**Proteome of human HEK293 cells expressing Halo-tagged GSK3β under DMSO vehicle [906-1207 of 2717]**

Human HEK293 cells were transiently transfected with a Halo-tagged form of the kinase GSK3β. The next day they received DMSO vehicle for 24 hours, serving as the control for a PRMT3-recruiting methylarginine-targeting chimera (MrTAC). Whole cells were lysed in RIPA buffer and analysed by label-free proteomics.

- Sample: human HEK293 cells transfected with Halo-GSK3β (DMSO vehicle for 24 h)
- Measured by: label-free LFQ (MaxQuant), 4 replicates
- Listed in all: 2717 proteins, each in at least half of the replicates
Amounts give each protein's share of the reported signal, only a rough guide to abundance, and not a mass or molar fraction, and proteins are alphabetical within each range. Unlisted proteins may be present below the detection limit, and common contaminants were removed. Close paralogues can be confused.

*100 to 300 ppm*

| symbol | protein id | protein name |
| --- | --- | --- |
| ACAA2 | P42765 | 3-ketoacyl-CoA thiolase, mitochondrial |
| ACADVL | P49748 | Very long-chain specific acyl-CoA dehydrogenase, mitochondrial |
| ACSL3 | O95573 | Fatty acid CoA ligase Acsl3 |
| AHCYL1 | O43865 | S-adenosylhomocysteine hydrolase-like protein 1 |
| AKR7A2 | O43488 | Aflatoxin B1 aldehyde reductase member 2 |
| ALDH2 | P05091 | Aldehyde dehydrogenase, mitochondrial |
| ALDH5A1 | P51649 | Succinate-semialdehyde dehydrogenase, mitochondrial |
| ANXA6 | P08133 | Annexin A6 |
| AP1S2 | P56377 | AP-1 complex subunit sigma-2 |
| AP3B1 | O00203 | AP-3 complex subunit beta-1 |
| AP3M1 | Q9Y2T2 | AP-3 complex subunit mu-1 |
| ARL1 | P40616 | ADP-ribosylation factor-like protein 1 |
| ATXN10 | Q9UBB4 | Ataxin-10 |
| BAX | Q07812 | Apoptosis regulator BAX |
| BCCIP | Q9P287 | BRCA2 and CDKN1A-interacting protein |
| BLMH | Q13867 | Bleomycin hydrolase |
| BPNT1 | O95861 | 3'(2'),5'-bisphosphate nucleotidase 1 |
| BYSL | Q13895 | Bystin |
| BZW2 | Q9Y6E2 | eIF5-mimic protein 1 |
| CA2 | P00918 | Carbonic anhydrase 2 |
| CALU | O43852 | Calumenin |
| CARHSP1 | Q9Y2V2 | Calcium-regulated heat-stable protein 1 |
| CARM1 | Q86X55 | Histone-arginine methyltransferase CARM1 |
| CD2AP | Q9Y5K6 | CD2-associated protein |
| CDK4 | P11802 | Cyclin-dependent kinase 4 |
| CDKN2A/CDKN2B | P42771 | Cyclin-dependent kinase inhibitor 2A |
| CERS2 | Q96G23 | Ceramide synthase 2 |
| CFAP20 | Q9Y6A4 | Cilia- and flagella-associated protein 20 |
| CIAO1 | O76071 | Probable cytosolic iron-sulfur protein assembly protein CIAO1 |
| CKAP5 | Q14008 | Cytoskeleton-associated protein 5 |
| CLNS1A | P54105 | Methylosome subunit pICln |
| CLTA | P09496 | Clathrin light chain A |
| CLTB | P09497 | Clathrin light chain B |
| CNBP | P62633 | CCHC-type zinc finger nucleic acid binding protein |
| COMT | P21964 | Catechol O-methyltransferase |
| COPE | O14579 | Coatomer subunit epsilon |
| COPG1 | Q9Y678 | Coatomer subunit gamma-1 |
| COPS2 | P61201 | COP9 signalosome complex subunit 2 |
| COPS4 | Q9BT78 | COP9 signalosome complex subunit 4 |
| COPS6 | Q7L5N1 | COP9 signalosome complex subunit 6 |
| COPS7B | Q9H9Q2 | COP9 signalosome complex subunit 7b |
| COPZ1 | P61923 | Coatomer subunit zeta-1 |
| CRKL | P46109 | Crk-like protein |
| CSNK2A2 | P19784 | Casein kinase II subunit alpha' |
| CTBP2 | P56545 | C-terminal-binding protein 2 |
| CTNNB1 | P35222 | Catenin beta-1 |
| CTSB | P07858 | Cathepsin B |
| CUL3 | Q13618 | Cullin-3 |
| CYC1 | P08574 | Cytochrome c1, heme protein, mitochondrial |
| DCTPP1 | Q9H773 | dCTP pyrophosphatase 1 |
| DDAH1 | O94760 | N(G),N(G)-dimethylarginine dimethylaminohydrolase 1 |
| DDX19A/DDX19B | Q9NUU7 | ATP-dependent RNA helicase DDX19A |
| DDX39A | O00148 | ATP-dependent RNA helicase DDX39A |
| DHX30 | Q7L2E3 | ATP-dependent RNA helicase DHX30 |
| DLAT | P10515 | Dihydrolipoyllysine-residue acetyltransferase component of pyruvate dehydrogenase complex, mitochondrial |
| DYNLRB1 | Q9NP97 | Dynein light chain roadblock-type 1 |
| ECPAS | Q5VYK3 | Proteasome adapter and scaffold protein ECM29 |
| EDC4 | Q6P2E9 | Enhancer of mRNA-decapping protein 4 |
| EIF2AK2 | P19525 | Interferon-induced, double-stranded RNA-activated protein kinase |
| EIF2B1 | Q14232 | Translation initiation factor eIF2B subunit alpha |
| EIF3G | O75821 | Eukaryotic translation initiation factor 3 subunit G |
| EIF4B | P23588 | Eukaryotic translation initiation factor 4B |
| ELOVL5 | Q9NYP7 | Very long chain fatty acid elongase 5 |
| EMG1 | Q92979 | Ribosomal RNA small subunit methyltransferase NEP1 |
| EPB41L3 | Q9Y2J2 | Band 4.1-like protein 3 |
| ERO1A | Q96HE7 | ERO1-like protein alpha |
| ERP44 | Q9BS26 | Endoplasmic reticulum resident protein 44 |
| FAM98B | Q52LJ0 | Protein FAM98B |
| FAU | P62861 | Ubiquitin-like FUBI-ribosomal protein eS30 fusion protein |
| FH | P07954 | Fumarate hydratase, mitochondrial |
| FUBP3 | Q96I24 | Far upstream element-binding protein 3 |
| G3BP2 | Q9UN86 | Ras GTPase-activating protein-binding protein 2 |
| GALK1 | P51570 | Galactokinase |
| GATD3 | P0DPI2 | Glutamine amidotransferase-like class 1 domain-containing protein 3, mitochondrial |
| GLA | P06280 | Alpha-galactosidase A |
| GLS | O94925 | Glutaminase kidney isoform, mitochondrial |
| GMPS | P49915 | GMP synthase [glutamine-hydrolyzing] |
| GNA11 | P29992 | Guanine nucleotide-binding protein subunit alpha-11 |
| GNAS | P63092 | Guanine nucleotide-binding protein G(s) subunit alpha isoforms short |
| GNL1 | P36915 | Guanine nucleotide-binding protein-like 1 |
| GPX1 | P07203 | Glutathione peroxidase 1 |
| GPX4 | P36969 | Phospholipid hydroperoxide glutathione peroxidase GPX4 |
| GSR | P00390 | Glutathione reductase, mitochondrial |
| GSTM3 | P21266 | Glutathione S-transferase Mu 3 |
| H1-4 | P10412 | Histone H1.4 |
| H2AZ2/H2AZ1 | Q71UI9 | Histone H2A.V |
| HAGH | Q16775 | Hydroxyacylglutathione hydrolase, mitochondrial |
| HCFC1 | P51610 | Host cell factor 1 |
| HEBP2 | Q9Y5Z4 | Heme-binding protein 2 |
| HK1 | P19367 | Hexokinase-1 |
| HLA-C | P10321 | HLA class I histocompatibility antigen, C alpha chain |
| HM13 | Q8TCT9 | Signal peptide peptidase |
| HNRNPUL2 | Q1KMD3 | Heterogeneous nuclear ribonucleoprotein U-like protein 2 |
| HP1BP3 | Q5SSJ5 | Heterochromatin protein 1-binding protein 3 |
| Hras | Q61411 | GTPase HRas |
| HSD17B12 | Q53GQ0 | Very-long-chain 3-oxoacyl-CoA reductase |
| IDI1 | Q13907 | Isopentenyl-diphosphate Delta-isomerase 1 |
| IGF2BP3 | O00425 | Insulin-like growth factor 2 mRNA-binding protein 3 |
| IGF2R | P11717 | Cation-independent mannose-6-phosphate receptor |
| ILKAP | Q9H0C8 | Integrin-linked kinase-associated serine/threonine phosphatase 2C |
| IPO4 | Q8TEX9 | Importin-4 |
| LANCL1 | O43813 | Glutathione S-transferase LANCL1 |
| LONP1 | P36776 | Lon protease homolog, mitochondrial |
| LRRC47 | Q8N1G4 | Leucine-rich repeat-containing protein 47 |
| LSM6 | P62312 | U6 snRNA-associated Sm-like protein LSm6 |
| LSM8 | O95777 | U6 snRNA-associated Sm-like protein LSm8 |
| LUC7L3 | O95232 | Luc7-like protein 3 |
| MAN2B1 | O00754 | Lysosomal alpha-mannosidase |
| MAP1B | P46821 | Microtubule-associated protein 1B |
| MAP4 | P27816 | Microtubule-associated protein 4 |
| MLEC | Q14165 | Malectin |
| MOB1B/MOB1A | Q7L9L4 | MOB kinase activator 1B |
| MSH2 | P43246 | DNA mismatch repair protein Msh2 |
| MT-ATP6 | P00846 | ATP synthase F(0) complex subunit a |
| MTA2 | O94776 | Metastasis-associated protein MTA2 |
| MTAP | Q13126 | S-methyl-5'-thioadenosine phosphorylase |
| MTCH1 | Q9NZJ7 | Mitochondrial carrier homolog 1 |
| MTHFD1L | Q6UB35 | Monofunctional C1-tetrahydrofolate synthase, mitochondrial |
| MTHFD2 | P13995 | Bifunctional methylenetetrahydrofolate dehydrogenase/cyclohydrolase, mitochondrial |
| MTREX | P42285 | Exosome RNA helicase MTR4 |
| MYCBP | Q99417 | c-Myc-binding protein |
| MYG1 | Q9HB07 | MYG1 exonuclease |
| MYL3/MYL1 | P08590 | Myosin light chain 3 |
| NAA10 | P41227 | N-alpha-acetyltransferase 10 |
| NAA15 | Q9BXJ9 | N-alpha-acetyltransferase 15, NatA auxiliary subunit |
| NAA50 | Q9GZZ1 | N-alpha-acetyltransferase 50 |
| NAXE | Q8NCW5 | NAD(P)H-hydrate epimerase |
| NCKAP1 | Q9Y2A7 | Nck-associated protein 1 |
| NDUFA5 | Q16718 | NADH dehydrogenase [ubiquinone] 1 alpha subcomplex subunit 5 |
| NDUFAB1 | O14561 | Acyl carrier protein, mitochondrial |
| NOC2L | Q9Y3T9 | Nucleolar complex protein 2 homolog |
| NRDC | O43847 | Nardilysin |
| NSF | P46459 | Vesicle-fusing ATPase |
| NSFL1C | Q9UNZ2 | NSFL1 cofactor p47 |
| NUDT5 | Q9UKK9 | ADP-sugar pyrophosphatase |
| NUP155 | O75694 | Nuclear pore complex protein Nup155 |
| NUP43 | Q8NFH3 | Nucleoporin Nup43 |
| PACSIN2 | Q9UNF0 | Protein kinase C and casein kinase substrate in neurons protein 2 |
| PDAP1 | Q13442 | 28 kDa heat- and acid-stable phosphoprotein |
| PDCL3 | Q9H2J4 | Phosducin-like protein 3 |
| PDHB | P11177 | Pyruvate dehydrogenase E1 component subunit beta, mitochondrial |
| PDLIM1 | O00151 | PDZ and LIM domain protein 1 |
| PES1 | O00541 | Pescadillo homolog |
| PFDN1 | O60925 | Prefoldin subunit 1 |
| PFDN6 | O15212 | Prefoldin subunit 6 |
| PGM1 | P36871 | Phosphoglucomutase-1 |
| PGP | A6NDG6 | Glycerol-3-phosphate phosphatase |
| PITRM1 | Q5JRX3 | Presequence protease, mitochondrial |
| PLP2 | Q04941 | Proteolipid protein 2 |
| PM20D2 | Q8IYS1 | Xaa-Arg dipeptidase |
| PMPCA | Q10713 | Mitochondrial-processing peptidase subunit alpha |
| PMPCB | O75439 | Mitochondrial-processing peptidase subunit beta |
| POLDIP2 | Q9Y2S7 | Polymerase delta-interacting protein 2 |
| POLR1C | O15160 | DNA-directed RNA polymerases I and III subunit RPAC1 |
| POR | P16435 | NADPH--cytochrome P450 reductase |
| PPP2R5D | Q14738 | Serine/threonine-protein phosphatase 2A 56 kDa regulatory subunit delta isoform |
| PPP5C | P53041 | Serine/threonine-protein phosphatase 5 |
| PPP6C | O00743 | Serine/threonine-protein phosphatase 6 catalytic subunit |
| PREP | P48147 | Prolyl endopeptidase |
| PRKACA/PRKACB | P17612 | cAMP-dependent protein kinase catalytic subunit alpha |
| PRKAR1A | P10644 | cAMP-dependent protein kinase type I-alpha regulatory subunit |
| PRKAR2A | P13861 | cAMP-dependent protein kinase type II-alpha regulatory subunit |
| PRPSAP2 | O60256 | Phosphoribosyl pyrophosphate synthase-associated protein 2 |
| PSMD12 | O00232 | 26S proteasome non-ATPase regulatory subunit 12 |
| PSMD7 | P51665 | 26S proteasome non-ATPase regulatory subunit 7 |
| PSMG1 | O95456 | Proteasome assembly chaperone 1 |
| PSMG2 | Q969U7 | Proteasome assembly chaperone 2 |
| PSPC1 | Q8WXF1 | Paraspeckle component 1 |
| PSPH | P78330 | Phosphoserine phosphatase |
| PTPA | Q15257 | Serine/threonine-protein phosphatase 2A activator |
| RAB18 | Q9NP72 | Ras-related protein Rab-18 |
| RAD50 | Q92878 | DNA repair protein RAD50 |
| RALA | P11233 | Ras-related protein Ral-A |
| RAVER1 | Q8IY67 | Ribonucleoprotein PTB-binding 1 |
| RBBP4 | Q09028 | Histone-binding protein RBBP4 |
| RBM12 | Q9NTZ6 | RNA-binding protein 12 |
| RBX1 | P62877 | E3 ubiquitin-protein ligase RBX1 |
| RCN1 | Q15293 | Reticulocalbin-1 |
| RECQL | P46063 | ATP-dependent DNA helicase Q1 |
| RER1 | O15258 | Protein RER1 |
| RNMT | O43148 | mRNA cap guanine-N(7) methyltransferase |
| RO60 | P10155 | RNA-binding protein RO60 |
| RPS29 | P62273 | Small ribosomal subunit protein uS14 |
| S100A10 | P60903 | Protein S100-A10 |
| SAMM50 | Q9Y512 | Sorting and assembly machinery component 50 homolog |
| SARNP | P82979 | SAP domain-containing ribonucleoprotein |
| SCAMP3 | O14828 | Secretory carrier-associated membrane protein 3 |
| SCP2 | P22307 | Sterol carrier protein 2 |
| SCRN1 | Q12765 | Secernin-1 |
| SDHC | Q99643 | Succinate dehydrogenase cytochrome b560 subunit, mitochondrial |
| SEC11A | P67812 | Signal peptidase complex catalytic subunit SEC11A |
| SEC24C | P53992 | Protein transport protein Sec24C |
| SEC31A | O94979 | Protein transport protein Sec31A |
| SEPHS1 | P49903 | Selenide, water dikinase 1 |
| SEPTIN9 | Q9UHD8 | Septin-9 |
| SF3A2 | Q15428 | Splicing factor 3A subunit 2 |
| SF3B2 | Q13435 | Splicing factor 3B subunit 2 |
| SHMT1 | P34896 | Serine hydroxymethyltransferase, cytosolic |
| SLC25A1 | P53007 | Tricarboxylate transport protein, mitochondrial |
| SLC25A13 | Q9UJS0 | Electrogenic aspartate/glutamate antiporter SLC25A13, mitochondrial |
| SLC25A24 | Q6NUK1 | Mitochondrial adenyl nucleotide antiporter SLC25A24 |
| SLC25A4 | P12235 | ADP/ATP translocase 1 |
| SLC3A2 | P08195 | Amino acid transporter heavy chain SLC3A2 |
| SMAP1 | Q8IYB5 | Stromal membrane-associated protein 1 |
| SMARCA5 | O60264 | SWI/SNF-related matrix-associated actin-dependent regulator of chromatin subfamily A member 5 |
| SMC1A | Q14683 | Structural maintenance of chromosomes protein 1A |
| SMC3 | Q9UQE7 | Structural maintenance of chromosomes protein 3 |
| SNRPB2 | P08579 | U2 small nuclear ribonucleoprotein B'' |
| SNX3 | O60493 | Sorting nexin-3 |
| SRP54 | P61011 | Signal recognition particle subunit SRP54 |
| SRP68 | Q9UHB9 | Signal recognition particle subunit SRP68 |
| SRPK1 | Q96SB4 | SRSF protein kinase 1 |
| SRPRB | Q9Y5M8 | Signal recognition particle receptor subunit beta |
| STAU1 | O95793 | Double-stranded RNA-binding protein Staufen homolog 1 |
| STX7 | O15400 | Syntaxin-7 |
| SUCLG1 | P53597 | Succinate--CoA ligase [ADP/GDP-forming] subunit alpha, mitochondrial |
| SUPT5H | O00267 | Transcription elongation factor SPT5 |
| TCERG1 | O14776 | Transcription elongation regulator 1 |
| THOP1 | P52888 | Thimet oligopeptidase |
| TIAL1 | Q01085 | Nucleolysin TIAR |
| TIMM50 | Q3ZCQ8 | Mitochondrial import inner membrane translocase subunit TIM50 |
| TM9SF3 | Q9HD45 | Transmembrane 9 superfamily member 3 |
| TMED7 | Q9Y3B3 | Transmembrane emp24 domain-containing protein 7 |
| TMEM205 | Q6UW68 | Transmembrane protein 205 |
| TMOD3 | Q9NYL9 | Tropomodulin-3 |
| TMSB10 | P63313 | Thymosin beta-10 |
| TNPO3 | Q9Y5L0 | Transportin-3 |
| TPM3 | P06753 | Tropomyosin alpha-3 chain |
| TPP1 | O14773 | Tripeptidyl-peptidase 1 |
| TRAPPC3 | O43617 | Trafficking protein particle complex subunit 3 |
| TSR1 | Q2NL82 | Pre-rRNA-processing protein TSR1 homolog |
| TTC1 | Q99614 | Tetratricopeptide repeat protein 1 |
| TUBB3 | Q13509 | Tubulin beta-3 chain |
| TWF1 | Q12792 | Twinfilin-1 |
| UBA3 | Q8TBC4 | NEDD8-activating enzyme E1 catalytic subunit |
| UBAP2L | Q14157 | Ubiquitin-associated protein 2-like |
| UBE2A | P49459 | Ubiquitin-conjugating enzyme E2 A |
| UBE2E2/UBE2E3 | Q96LR5 | Ubiquitin-conjugating enzyme E2 E2 |
| UBE2K | P61086 | Ubiquitin-conjugating enzyme E2 K |
| UBE2S | Q16763 | Ubiquitin-conjugating enzyme E2 S |
| UFD1 | Q92890 | Ubiquitin recognition factor in ER-associated degradation protein 1 |
| UFL1 | O94874 | E3 UFM1-protein ligase 1 |
| UNC45A | Q9H3U1 | Protein unc-45 homolog A |
| UROD | P06132 | Uroporphyrinogen decarboxylase |
| USP39 | Q53GS9 | Ubiquitin carboxyl-terminal hydrolase 39 |
| USP7 | Q93009 | Ubiquitin carboxyl-terminal hydrolase 7 |
| USP9X/USP9Y | Q93008 | Ubiquitin carboxyl-terminal hydrolase 9X |
| VKORC1 | Q9BQB6 | Vitamin K epoxide reductase complex subunit 1 |
| VPS4B | O75351 | Vacuolar protein sorting-associated protein 4B |
| WDR43 | Q15061 | WD repeat-containing protein 43 |
| WDR77 | Q9BQA1 | Methylosome protein WDR77 |
| XPNPEP1 | Q9NQW7 | Xaa-Pro aminopeptidase 1 |
| XRN2 | Q9H0D6 | 5'-3' exoribonuclease 2 |
| ZNF326 | Q5BKZ1 | DBIRD complex subunit ZNF326 |

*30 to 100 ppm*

| gene name | protein id | protein |
| --- | --- | --- |
| AAMP | Q13685 | Angio-associated migratory cell protein |
| AASDHPPT | Q9NRN7 | L-aminoadipate-semialdehyde dehydrogenase-phosphopantetheinyl transferase |
| ANXA3 | P12429 | Annexin A3 |
| AP2M1 | Q96CW1 | AP-2 complex subunit mu |
| ATP6V0D1 | P61421 | V-type proton ATPase subunit d 1 |
| CBX1 | P83916 | Chromobox protein homolog 1 |
| CCDC47 | Q96A33 | PAT complex subunit CCDC47 |
| CD59 | P13987 | CD59 glycoprotein |
| CDC5L | Q99459 | Cell division cycle 5-like protein |
| CHCHD2/CHCHD2P9 | Q9Y6H1 | Coiled-coil-helix-coiled-coil-helix domain-containing protein 2 |
| CHERP | Q8IWX8 | Calcium homeostasis endoplasmic reticulum protein |
| CISD2 | Q8N5K1 | CDGSH iron-sulfur domain-containing protein 2 |
| CKMT1A | P12532 | Creatine kinase U-type, mitochondrial |
| CNP | P09543 | 2',3'-cyclic-nucleotide 3'-phosphodiesterase |
| COPG2 | Q9UBF2 | Coatomer subunit gamma-2 |
| DDX23 | Q9BUQ8 | Probable ATP-dependent RNA helicase DDX23 |
| DKC1 | O60832 | H/ACA ribonucleoprotein complex subunit DKC1 |
| FTSJ3 | Q8IY81 | pre-rRNA 2'-O-ribose RNA methyltransferase FTSJ3 |
| GGH | Q92820 | Gamma-glutamyl hydrolase |
| GNL3 | Q9BVP2 | Guanine nucleotide-binding protein-like 3 |
| GNPDA1 | P46926 | Glucosamine-6-phosphate deaminase 1 |
| IDE | P14735 | Insulin-degrading enzyme |
| MCTS1/MCTS2 | Q9ULC4 | Malignant T-cell-amplified sequence 1 |
| MESD | Q14696 | LRP chaperone MESD |
| MOGS | Q13724 | Mannosyl-oligosaccharide glucosidase |
| NIP7 | Q9Y221 | 60S ribosome subunit biogenesis protein NIP7 homolog |
| NT5DC1 | Q5TFE4 | 5'-nucleotidase domain-containing protein 1 |
| NUP210 | Q8TEM1 | Nuclear pore membrane glycoprotein 210 |
| PPIH | O43447 | Peptidyl-prolyl cis-trans isomerase H |
| PPME1 | Q9Y570 | Protein phosphatase methylesterase 1 |
| PPP4C | P60510 | Serine/threonine-protein phosphatase 4 catalytic subunit |
| PRPF6 | O94906 | Pre-mRNA-processing factor 6 |
| PTRH2 | Q9Y3E5 | Peptidyl-tRNA hydrolase 2, mitochondrial |
| RDH11 | Q8TC12 | Retinol dehydrogenase 11 |
| RRP1 | P56182 | Ribosomal RNA processing protein 1 homolog A |
| SMCHD1 | A6NHR9 | Structural maintenance of chromosomes flexible hinge domain-containing protein 1 |
| SPCS3 | P61009 | Signal peptidase complex subunit 3 |
| STK26/STK25 | Q9P289 | Serine/threonine-protein kinase 26 |
| SUCLA2 | Q9P2R7 | Succinate--CoA ligase [ADP-forming] subunit beta, mitochondrial |
| TMTC3 | Q6ZXV5 | Protein O-mannosyl-transferase TMTC3 |
| TOR1AIP1 | Q5JTV8 | Torsin-1A-interacting protein 1 |
| TUBB6 | Q9BUF5 | Tubulin beta-6 chain |
| TUBG1/TUBG2 | P23258 | Tubulin gamma-1 chain |
| U2SURP | O15042 | U2 snRNP-associated SURP motif-containing protein |
| UGGT1 | Q9NYU2 | UDP-glucose:glycoprotein glucosyltransferase 1 |
| UMPS | P11172 | Uridine 5'-monophosphate synthase |
| WDR12 | Q9GZL7 | Ribosome biogenesis protein WDR12 |
| ZFR | Q96KR1 | Zinc finger RNA-binding protein |